## Saccharomyces cerevisiae PMI40 Mannose-6-phosphate isomerase [P29952]

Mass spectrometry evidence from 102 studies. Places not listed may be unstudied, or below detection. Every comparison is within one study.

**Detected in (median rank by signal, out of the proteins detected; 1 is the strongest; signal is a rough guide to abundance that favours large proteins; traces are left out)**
cultured cells; #300 of 2800 (94 studies, middle half 240 to 400)
meiotic cells; #370 of 2600 (1 study)
colonies; #390 of 2500 (1 study)

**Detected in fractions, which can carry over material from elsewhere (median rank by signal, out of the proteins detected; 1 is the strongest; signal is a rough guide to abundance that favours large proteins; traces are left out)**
cultured cells, soluble fraction; #230 of 2700 (3 studies, 180 to 420)
cultured cells, cytosol; #280 of 2600 (1 study)
cultured cells, nucleus; #330 of 3300 (1 study)
cultured cells, polysome fraction F2 (disomes); #230 of 920 (1 study)
cultured cells, monosome fraction F1; #240 of 1000 (1 study)
cultured cells, insoluble fraction; #760 of 3000 (2 studies, 740 to 770)
cultured cells, 24,000 g pellet; #900 of 3400 (1 study)
cultured cells, 12,000 g pellet; #920 of 3600 (1 study)
cultured cells, 3,000 g pellet; #1100 of 3900 (1 study)
cultured cells, chromatin; #1200 of 4300 (2 studies, 990 to 1400)
cultured cells, 6,000 g pellet; #1200 of 4000 (1 study)
cultured cells, 1,000 g pellet; #1100 of 3900 (1 study)

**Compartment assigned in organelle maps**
cytosol; yeast cells

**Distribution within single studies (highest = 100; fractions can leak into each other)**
fractions of cultured cells: whole 100, crude membranes 12, carbonate-washed membranes 6, ER membranes, Rtn1 immunoisolation 3
fractions of cultured cells: 50 kDa filter retentate 100, 30 kDa filter retentate 84, 100 kDa filter retentate 36
fractions of cultured cells: cytosol 100, 3,000 g pellet 25, 1,000 g pellet 21, 24,000 g pellet 19, down to 78,000 g pellet 4

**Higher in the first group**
tunicamycin (4 h) vs untreated — wild-type Saccharomyces cerevisiae cells grown in SCD medium — 2.5x (n=4)
tunicamycin (4 h) vs untreated, in rpn4 deletion cells — wild-type Saccharomyces cerevisiae cells grown in SCD medium — 1.9x (n=4)
nitrogen limitation (C/N 50) vs carbon limitation — Saccharomyces cerevisiae chemostat cultures at dilution rate 0.2 per hour — 1.3x (n=2)
Zeocin vs untreated, in wild-type cells — chromatin fraction of alpha-factor G1-arrested Saccharomyces cerevisiae cells — 1.7x (n=3)
37 °C for 60 min vs 25 °C, Hsf1-depleted Msn2/4-deleted cells — Saccharomyces cerevisiae cells — 2.1x (n=3)
Hsf1 depletion with Msn2/Msn4 deletion vs wild type, at 37 °C for 60 min — Saccharomyces cerevisiae cells — 2.2x (n=2)
10 h vs 0 h in sporulation medium — diploid SK1 budding yeast cells — 1.6x (n=3)
desiccated and rehydrated soluble fraction vs total lysate — clarified lysate of Saccharomyces cerevisiae BY4742 cells from log-phase culture — 1.6x (n=3)
8 mM DTT (2 h) vs untreated — whole-cell homogenate of Saccharomyces cerevisiae (strain SSY122) cells grown in SCD medium — 2x (n=3)
2 ug/ml tunicamycin (3 h) vs untreated — whole-cell homogenate of Saccharomyces cerevisiae (strain SSY122) cells grown in SCD medium — 2.5x (n=3)
prior heat shock vs no heat shock, 1 h glucose starvation — haploid Saccharomyces cerevisiae cells grown in SCD medium — 2x (n=4)
prior heat shock vs no heat shock, 20 h glucose starvation — haploid Saccharomyces cerevisiae cells grown in SCD medium — 1.8x (n=4)
37 °C vs 23 °C in wild type — mitochondria isolated from Saccharomyces cerevisiae YPH499 cells — 1.5x (n=4)

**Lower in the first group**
0.45 mM H2O2 (15 min) vs untreated, monosome fraction — sucrose gradient fractions of formaldehyde-crosslinked cytoplasmic extracts from Saccharomyces cerevisiae BY4741 cells — 2.3x (n=4)
ethanol vs glucose as carbon source, wild type — Saccharomyces cerevisiae cells — 1.6x (n=4)

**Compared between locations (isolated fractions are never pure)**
Elo3-isolated ER membranes vs whole cell lysate — Saccharomyces cerevisiae cells expressing Elo3 bait grown in SCD complete medium — 5x lower (n=3)
Rtn1-isolated ER membranes vs whole cell lysate — Saccharomyces cerevisiae cells expressing Rtn1 bait grown in SCD complete medium — 3.9x lower (n=3)